Gel (Gelsolin), Drosophila melanogaster

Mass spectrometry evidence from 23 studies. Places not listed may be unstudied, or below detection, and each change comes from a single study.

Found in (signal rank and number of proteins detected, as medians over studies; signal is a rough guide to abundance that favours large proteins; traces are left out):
  prepupa	rank 430 of 6900 (1 study)
  larva	rank 500 of 5100 (2 studies, 140 to 850)
  female reproductive tract	rank 320 of 1700 (1 study)
  head	rank 570 of 4600 (4 studies, 290 to 1000)
  flight muscle	rank 450 of 2200 (1 study)
  whole body	rank 740 of 3100 (3 studies, 600 to 880)
  trachea	rank 400 of 700 (1 study)
  preblastoderm embryo extract	rank 960 of 2500 (1 study)
  midgut	rank 780 of 1400 (3 studies, 660 to 920)
  testis	rank 1600 of 5700 (1 study)
  embryo	rank 980 of 1600 (1 study)
  male accessory gland	rank 980 of 1500 (1 study)

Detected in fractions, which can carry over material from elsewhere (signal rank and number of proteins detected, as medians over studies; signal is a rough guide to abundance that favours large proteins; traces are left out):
  S2 cells, lipid droplets	rank 920 of 4100 (1 study)
  L2-4 cells, cytoplasm	rank 990 of 3300 (1 study)

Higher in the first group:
  P. entomophila infection (16 h) vs uninfected, in dissected guts of adult female Drosophila melanogaster: 2.1x (n=5)
  salm knockdown vs wild type, in indirect flight muscles of adult Drosophila melanogaster: 2.7x (n=2)
  0 h RPF vs -4 h RPF, in midguts of w1118 Drosophila melanogaster animals: 1.8x (n=4)

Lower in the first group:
  POLγ exonuclease-deficient mtDNA mutator vs tamas wild-type control, in fat body of third instar Drosophila melanogaster larvae: 1.5x (n=4)
  heterozygous dilp1 mutation vs mtDNA mutator alone, in whole third instar Drosophila melanogaster larvae: 1.5x (n=4)

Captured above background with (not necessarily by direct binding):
  Golgi Mgat2-TurboID vs lacZ without TurboID, in NeutrAvidin pull-downs of biotinylated proteins from fat body of non-ablated Drosophila melanogaster larvae, sampled at the 6 h time point: 2.1x (n=3)
  anti-BRP immunoprecipitation vs IgG control, in immunoprecipitates from synaptosome preparations of adult Drosophila melanogaster heads: 30x (n=4)
  Golgi Mgat2-TurboID vs lacZ control without TurboID, in biotinylated proteins pulled down from larval hemolymph of Drosophila melanogaster expressing a biotin ligase in the fat body: 3.4x (n=3)
  Golgi Mgat2-TurboID vs cytosolic V5-TurboID, in biotinylated proteins pulled down from larval hemolymph of Drosophila melanogaster expressing a biotin ligase in the fat body: 5.4x (n=3)
  ER BirA*G3-ER vs lacZ control without TurboID, in biotinylated proteins pulled down from larval hemolymph of Drosophila melanogaster expressing a biotin ligase in the fat body: 4.3x (n=3)
  Myc::Ecd del34 pull-down vs mock, in anti-Myc immunoprecipitates from Drosophila melanogaster S2 cells: 2.4x (n=4)

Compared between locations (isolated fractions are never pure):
  jump muscle vs flight muscle, in Drosophila melanogaster: 1.5x higher (n=2)